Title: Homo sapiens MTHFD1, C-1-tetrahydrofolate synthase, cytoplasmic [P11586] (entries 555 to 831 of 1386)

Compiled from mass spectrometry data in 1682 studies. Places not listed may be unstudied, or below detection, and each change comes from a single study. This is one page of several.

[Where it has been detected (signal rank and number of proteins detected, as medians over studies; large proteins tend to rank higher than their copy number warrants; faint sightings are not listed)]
A549-ACE2 cells (Homo sapiens with Severe acute respiratory syndrome-related coronavirus) — rank 510 of 5700 (1 study)
iPSC-derived cardiomyocytes — rank 460 of 4600 (8 studies, middle half 400 to 1000)
trophectoderm stem cells — rank 370 of 3000 (1 study)
prostate tumor xenograft — rank 260 of 1500 (1 study)
PANC-1 and stellate cell co-culture — rank 320 of 2200 (1 study)
pluripotent stem cell-derived neurons — rank 430 of 4100 (1 study)
Caki-1 cells — rank 320 of 2200 (3 studies, 180 to 460)
colorectal tumor — rank 440 of 4000 (5 studies, 290 to 880)
CD8+ T cells — rank 340 of 2400 (4 studies, 250 to 860)
KURAMOCHI cells — rank 500 of 5100 (1 study)
H1975 cells — rank 380 of 3000 (1 study)
HFF-1 cells — rank 480 of 4700 (4 studies, 280 to 570)
bronchial epithelial cells (Homo sapiens with Severe acute respiratory syndrome-related coronavirus) — rank 520 of 5400 (1 study)
patient-derived tumoroids — rank 570 of 6600 (1 study)
iPSC-derived microglia — rank 490 of 4800 (4 studies, 240 to 620)
A375R cells — rank 530 of 5600 (1 study)
SU-DIPGXIII cells — rank 360 of 2600 (1 study)
pancreas — rank 420 of 3600 (6 studies, 250 to 840)
exocrine pancreas — rank 540 of 5800 (2 studies, 460 to 620)
RCC4 cells — rank 570 of 6300 (1 study)
iPSC-derived neurons — rank 580 of 6800 (6 studies, 150 to 1200)
SK-HEP-1 cells — rank 430 of 3600 (1 study)
hippocampus — rank 460 of 4100 (4 studies, 240 to 850)
valve interstitial cells — rank 630 of 7600 (1 study)
premotor cortex — rank 440 of 3700 (1 study)
colorectal adenoma — rank 520 of 5200 (2 studies, 470 to 570)
RD cells (Homo sapiens with Enterovirus A71) — rank 370 of 2600 (1 study)
olfactory neuroepithelial cells — rank 390 of 2900 (1 study)
bone marrow plasma cells — rank 510 of 4900 (2 studies, 130 to 890)
BT40 cells — rank 500 of 4600 (1 study)
embryo — rank 250 of 1200 (1 study)
colon mucosa — rank 420 of 3300 (3 studies, 360 to 510)
breast cell lines — rank 360 of 2300 (1 study)
iPSC-derived cortical neurons — rank 550 of 5500 (2 studies, 460 to 630)
H460 cells — rank 510 of 4800 (2 studies, 260 to 760)
neural progenitor cells — rank 470 of 4000 (6 studies, 31 to 680)
bronchial epithelial cells (Homo sapiens with Severe acute respiratory syndrome coronavirus 2) — rank 540 of 5400 (1 study)
SK-OV-3 cells — rank 440 of 3400 (6 studies, 350 to 540)
fibroblastic foci — rank 390 of 2700 (1 study)
BEAS-2B cells — rank 540 of 5100 (2 studies, 390 to 690)
blood platelets — rank 380 of 2600 (4 studies, 140 to 790)
kidney endothelial cells — rank 700 of 8500 (1 study)
pancreatic tumor epithelium — rank 430 of 3200 (1 study)
bone marrow stromal cells — rank 400 of 2800 (2 studies, 270 to 540)
nasal epithelium ALI culture — rank 500 of 4300 (1 study)
nasal epithelium ALI culture (Homo sapiens with Severe acute respiratory syndrome coronavirus 2) — rank 500 of 4300 (1 study)
high-grade glioma — rank 450 of 3500 (2 studies, 390 to 510)
substantia nigra — rank 440 of 3200 (4 studies, 350 to 740)
midbrain organoids — rank 510 of 4400 (2 studies, 340 to 670)
EBC-1 cells — rank 540 of 5000 (2 studies, 350 to 740)
MDA-MB-415 cells — rank 490 of 4000 (1 study)
exocrine pancreas parenchyma — rank 380 of 2500 (1 study)
organotypic epidermis — rank 630 of 6700 (1 study)
stem cell-derived islets — rank 530 of 4700 (1 study)
skull — rank 500 of 4200 (2 studies, 370 to 630)
HGEK-16 gingival keratinocytes (Homo sapiens with Aggregatibacter aphrophilus) — rank 450 of 3300 (1 study)
lung tumor — rank 540 of 4700 (5 studies, 300 to 1500)
astrocytes (Homo sapiens with Human immunodeficiency virus 1 with Severe acute respiratory syndrome coronavirus 2) — rank 580 of 5600 (1 study)
MUTZ-3 cells — rank 510 of 4200 (1 study)
colon — rank 520 of 4300 (8 studies, middle half 340 to 660)
MO3.13 cells — rank 340 of 1800 (4 studies, 250 to 440)
bone marrow mesenchymal progenitor cells — rank 470 of 3500 (1 study)
lung endothelial cells — rank 740 of 8500 (1 study)
IMR-32 cells — rank 450 of 3200 (1 study)
monocyte-derived macrophages — rank 500 of 3900 (10 studies, middle half 370 to 810)
lung microvascular endothelial cells — rank 540 of 4600 (1 study)
umbilical vein endothelial cells — rank 520 of 4100 (6 studies, 200 to 760)
T-ALL cells — rank 560 of 4800 (2 studies, 330 to 790)
differentiated neurons — rank 460 of 3200 (1 study)
HGEK-16 gingival keratinocytes (Homo sapiens with Aggregatibacter actinomycetemcomitans) — rank 470 of 3300 (1 study)
nasal mucosa — rank 510 of 4000 (1 study)
skin — rank 480 of 3400 (11 studies, middle half 360 to 760)
THP-1 cells (Homo sapiens with Mycobacterium marinum) — rank 460 of 3100 (1 study)
coronary artery smooth muscle cells — rank 500 of 3600 (2 studies, 470 to 520)
pancreatic tumor — rank 590 of 5100 (4 studies, 530 to 730)
iPSC-derived cardioids — rank 560 of 4600 (1 study)
neutrophils — rank 460 of 3100 (4 studies, 370 to 560)
stem cell-derived cardiomyocyte aggregates — rank 520 of 4000 (1 study)
articular chondrocytes — rank 710 of 7200 (1 study)
entorhinal cortex — rank 580 of 4800 (1 study)
prefrontal cortex — rank 590 of 5000 (2 studies, 380 to 810)
HGEK-16 gingival keratinocytes (Homo sapiens with Aggregatibacter aphrophilus with Aggregatibacter actinomycetemcomitans) — rank 480 of 3300 (1 study)
CD8+ T cell clones — rank 450 of 2800 (1 study)
visceral adipose tissue — rank 400 of 2300 (3 studies, 220 to 500)
pancreatic ductal adenocarcinoma xenograft (Homo sapiens with Mus musculus) — rank 450 of 2800 (1 study)
OE33 cells — rank 580 of 4600 (2 studies, 330 to 830)
intrahepatic cholangiocarcinoma cell lines — rank 440 of 2700 (1 study)
naive B cells — rank 490 of 3300 (2 studies, 480 to 500)
3D bone model — rank 500 of 3300 (1 study)
macrophages — rank 530 of 3600 (2 studies, 420 to 630)
esophagus — rank 460 of 2800 (6 studies, 230 to 910)
diffuse intrinsic pontine glioma cells — rank 450 of 2600 (1 study)
lymph node perfusate — rank 340 of 1500 (1 study)
liver endothelial cells — rank 810 of 8400 (1 study)
hTERT-BJ-5ta fibroblasts — rank 430 of 2300 (1 study)
microglia — rank 750 of 7200 (1 study)
cortical plate — rank 450 of 2600 (1 study)
metastatic tumor — rank 410 of 2100 (1 study)
temporal cortex — rank 620 of 4800 (2 studies, 500 to 750)
low-density neutrophils — rank 510 of 3200 (1 study)
infected red blood cells (Plasmodium falciparum with Homo sapiens) — rank 390 of 1900 (1 study)
dentate gyrus — rank 630 of 4900 (1 study)
AMO-1 cells — rank 570 of 3900 (2 studies, 110 to 1000)
bone marrow — rank 570 of 3800 (2 studies, 440 to 690)
HMEC-1 cells — rank 530 of 3300 (1 study)
platelets — rank 520 of 3100 (7 studies, 230 to 870)
blood neutrophils — rank 550 of 3500 (10 studies, middle half 420 to 730)
granulosa cells — rank 590 of 4000 (4 studies, 520 to 750)
B cells — rank 500 of 2900 (3 studies, 470 to 500)
perirhinal cortex — rank 650 of 4900 (1 study)
oral squamous cell carcinoma tissue — rank 390 of 1700 (1 study)
epidermis of skin equivalent — rank 570 of 3700 (1 study)
cardiac organoids — rank 680 of 5200 (2 studies, 650 to 710)
frontal lobe — rank 510 of 3000 (1 study)
monocyte-derived dendritic cells — rank 430 of 2100 (1 study)
hepatic stellate cells — rank 760 of 6400 (1 study)
soleus muscle — rank 640 of 4700 (2 studies, 430 to 860)
cardiac microtissue — rank 540 of 3300 (1 study)
myoblasts — rank 490 of 2700 (2 studies, 230 to 750)
coronary artery endothelial cells — rank 590 of 3900 (4 studies, 200 to 1400)
conventional CD4+ T cells — rank 520 of 3000 (1 study)
CHP-212 cells — rank 420 of 1900 (1 study)
hippocampal graft (Homo sapiens with Mus musculus) — rank 840 of 7600 (1 study)
HGEK-16 gingival keratinocytes — rank 540 of 3100 (1 study)
blood outgrowth endothelial cells — rank 890 of 8300 (1 study)
rectal cancer — rank 620 of 4000 (1 study)
thymus — rank 540 of 3100 (1 study)
motor cortex — rank 540 of 3000 (1 study)
left atrial appendage — rank 460 of 2200 (1 study)
adrenal gland — rank 790 of 6300 (3 studies, 210 to 1100)
cardiac endothelial cells — rank 920 of 8400 (1 study)
endothelial colony forming cells — rank 910 of 8300 (1 study)
memory T cells — rank 740 of 5500 (1 study)
honeycomb cyst airway — rank 600 of 3500 (1 study)
femoral artery — rank 610 of 3600 (1 study)
Purkinje cells — rank 600 of 3400 (1 study)
MDA-MB-435 cells — rank 460 of 2000 (1 study)
myospheres — rank 510 of 2500 (1 study)
left ventricle — rank 740 of 5000 (5 studies, 350 to 1100)
meningioma — rank 420 of 1600 (2 studies)
HFF-1 cells (Homo sapiens with Monkeypox virus) — rank 590 of 3000 (1 study)
germinal vesicle oocytes — rank 830 of 6000 (1 study)
ascending colon — rank 510 of 2300 (1 study)
OVCAR-3 cells — rank 920 of 7300 (3 studies, 240 to 1500)
thoracic aorta — rank 900 of 6800 (1 study)
umbilical cord blood — rank 510 of 2200 (1 study)
WI-38 cells — rank 560 of 2500 (1 study)
thyroid gland — rank 700 of 4000 (3 studies, 680 to 800)
skeletal muscle myotubes — rank 650 of 3400 (2 studies, 220 to 1100)
2-cell embryo — rank 860 of 6100 (1 study)
C3A cells — rank 650 of 3400 (1 study)
bone marrow-derived mesenchymal stromal cells — rank 280 of 650 (1 study)
ileal surface epithelium — rank 360 of 1100 (1 study)
MSTO-211H spheroids — rank 210 of 360 (1 study)
limbal epithelial stem cells — rank 720 of 4100 (1 study)
heart left ventricle — rank 630 of 3100 (5 studies, 300 to 1600)
KGN cells — rank 730 of 4100 (3 studies, 370 to 960)
bone marrow mesenchymal stromal cells — rank 800 of 4800 (2 studies, 440 to 1200)
colon submucosa/wall — rank 630 of 3000 (1 study)
naive T cells — rank 850 of 5400 (1 study)
middle temporal gyrus — rank 660 of 3200 (1 study)
H1944 cells — rank 600 of 2700 (1 study)
right ventricle myocardium — rank 600 of 2600 (1 study)
brain organoids (Homo sapiens with Oropouche virus) — rank 840 of 5200 (1 study)
HepaRG cells — rank 550 of 2200 (3 studies, 210 to 590)
iPSC-derived endothelial cells — rank 960 of 6700 (1 study)
intestinal organoid monolayers (Homo sapiens with microbial community) — rank 940 of 6300 (1 study)
CD3+ T cells — rank 660 of 3100 (1 study)
brain — rank 810 of 4700 (5 studies, 340 to 1200)
HCT-15 cells — rank 910 of 5900 (2 studies, 320 to 1500)
tumor-associated macrophages — rank 810 of 4700 (2 studies, 190 to 1400)
skeletal muscle fibers — rank 550 of 2200 (7 studies, 260 to 710)
cerebellum — rank 730 of 3700 (5 studies, 490 to 1300)
uterine fluid — rank 590 of 2400 (1 study)
HBLAK cells — rank 600 of 2400 (1 study)
breast — rank 580 of 2300 (6 studies, 250 to 900)
adipose-derived stem cells — rank 680 of 3100 (1 study)
gingival crevicular fluid (Homo sapiens with microbial community) — rank 600 of 2500 (1 study)
skeletal muscle — rank 570 of 2100 (16 studies, middle half 420 to 730)
RH36 cells — rank 800 of 4300 (1 study)
head and neck squamous cell carcinoma tumor — rank 1200 of 9200 (1 study)
skin organoid epidermis — rank 1000 of 7100 (1 study)
blastocyst — rank 930 of 5800 (1 study)
tear fluid — rank 640 of 2700 (6 studies, 270 to 950)
spleen — rank 700 of 3200 (1 study)
mitral valve — rank 680 of 3000 (1 study)
distal colon — rank 500 of 1600 (1 study)
intermediate monocytes — rank 810 of 4100 (1 study)
chronic lymphocytic leukemia cells — rank 780 of 3800 (3 studies, 420 to 810)
glomeruli — rank 780 of 3800 (2 studies, 760 to 810)
HK-2 cells — rank 860 of 4600 (2 studies, 640 to 1100)
pancreatic tumor stroma — rank 560 of 1900 (1 study)
olfactory bulb — rank 700 of 3000 (2 studies, 430 to 980)
cerebral cortex — rank 950 of 5500 (5 studies, 530 to 1300)
circulating osteoprogenitor cells — rank 690 of 2900 (1 study)
lateral ganglionic eminence — rank 360 of 770 (1 study)
myoblasts (Homo sapiens with Zika virus) — rank 740 of 3300 (1 study)
sonicate fluid — rank 680 of 2700 (1 study)
sensorimotor cortex — rank 740 of 3200 (1 study)
endometrium — rank 840 of 4000 (1 study)
proximal colon — rank 520 of 1600 (1 study)
3D intestinal model — rank 440 of 1100 (1 study)
craniopharyngioma — rank 800 of 3600 (1 study)
jejunal mucosa — rank 1100 of 6400 (1 study)
pancreatic islets — rank 920 of 4700 (3 studies, 190 to 1100)
testicular peritubular cells — rank 680 of 2600 (2 studies, 640 to 720)
double-positive cells — rank 1000 of 5800 (1 study)
thyroid — rank 600 of 1900 (3 studies, 510 to 1200)
epidermis — rank 630 of 2100 (4 studies, 530 to 740)
cardiac fibroblasts — rank 780 of 3200 (2 studies, 540 to 1000)
HSC-6 cells — rank 790 of 3200 (1 study)
meninges — rank 730 of 2800 (2 studies, 620 to 840)
oral squamous cell carcinoma — rank 940 of 4600 (1 study)
lung — rank 810 of 3400 (9 studies, middle half 420 to 940)
aortic valve — rank 870 of 3800 (1 study)
iPSC-derived dopaminergic neurons — rank 1300 of 8800 (1 study)
PEO1 cells — rank 1100 of 6300 (1 study)
melanoma tumor — rank 750 of 2700 (1 study)
Huh-7 Lunet cells — rank 740 of 2700 (1 study)
dorsal subventricular zone — rank 400 of 770 (1 study)
gastric tumor tissue immune cells — rank 580 of 1600 (1 study)
terminal ileum — rank 560 of 1500 (1 study)
medial ganglionic eminence — rank 400 of 760 (1 study)
heart — rank 850 of 3500 (4 studies, 360 to 1000)
white matter — rank 730 of 2600 (5 studies, 460 to 890)
iPSC-derived midbrain dopaminergic neurons — rank 1200 of 6800 (2 studies, 640 to 1800)
ovary — rank 880 of 3600 (2 studies, 810 to 940)
jejunal enterocytes — rank 1200 of 6200 (1 study)
thrombus — rank 620 of 1800 (2 studies, 480 to 770)
teratoma — rank 870 of 3400 (1 study)
epidermal keratinocytes — rank 750 of 2600 (2 studies, 620 to 880)
vertebral bone marrow — rank 410 of 760 (1 study)
tumor interstitial fluid — rank 550 of 1400 (2 studies, 170 to 940)
mammary gland — rank 460 of 950 (1 study)
temporal lobe — rank 940 of 3800 (1 study)
fibroblasts (Homo sapiens with Human betaherpesvirus 5) — rank 1300 of 6900 (1 study)
breast lobules — rank 460 of 900 (1 study)
sperm — rank 990 of 4000 (7 studies, 420 to 2500)
occipital cortex — rank 960 of 3800 (1 study)
cortical neurons — rank 720 of 2200 (1 study)
carotid artery — rank 730 of 2200 (1 study)
dorsolateral prefrontal cortex — rank 840 of 2800 (1 study)
anterior lens capsule — rank 1200 of 5500 (1 study)
urine — rank 760 of 2300 (4 studies, 640 to 1200)
gastric tumor tissue — rank 620 of 1500 (1 study)
parietal cortex — rank 990 of 3700 (1 study)
skin dermal-epidermal junction — rank 490 of 920 (1 study)
epithelium overlying fibroblastic foci — rank 820 of 2500 (1 study)
glioblastoma stem cells — rank 880 of 2900 (2 studies, 360 to 1400)
left ventricle myocardium — rank 860 of 2700 (2 studies, 740 to 980)
hepatic progenitor cells — rank 960 of 3400 (1 study)
prostate — rank 1100 of 4700 (2 studies, 880 to 1400)
brainstem — rank 1000 of 4000 (1 study)
lymph node — rank 740 of 2000 (1 study)
ocular surface — rank 660 of 1600 (1 study)
pancreatic stroma — rank 750 of 2000 (1 study)
kidney organoids — rank 1000 of 3800 (2 studies, 900 to 1200)
urinary bladder — rank 930 of 3100 (2 studies, 540 to 1300)
retina — rank 1100 of 4100 (2 studies, 790 to 1400)
glomerulus — rank 720 of 1800 (4 studies, 520 to 880)
paraganglioma — rank 1000 of 3500 (1 study)
esophageal epithelium — rank 860 of 2500 (1 study)
3D intestinal model (Homo sapiens with Entamoeba histolytica) — rank 600 of 1200 (1 study)
frontal cortex — rank 1100 of 3700 (5 studies, 440 to 1800)
tonsil — rank 1000 of 3600 (2 studies, 800 to 1300)
HFF cells infected with parasites (Toxoplasma gondii with Homo sapiens) — rank 1100 of 4000 (1 study)
small intestine epithelium — rank 520 of 890 (1 study)
neurons — rank 1300 of 5800 (1 study)
stratum corneum — rank 1100 of 3500 (1 study)
interventricular septum — rank 1300 of 5400 (1 study)
myocardium — rank 950 of 2800 (1 study)
CuFi-5 cells — rank 1100 of 3700 (1 study)
tear fluid and conjunctival cells — rank 590 of 1100 (1 study)
surgical drain fluid — rank 750 of 1700 (1 study)
OV231 cells — rank 1500 of 7200 (1 study)
pancreatic β-like cell spheroids — rank 890 of 2400 (1 study)
duodenum — rank 680 of 1300 (2 studies, 660 to 690)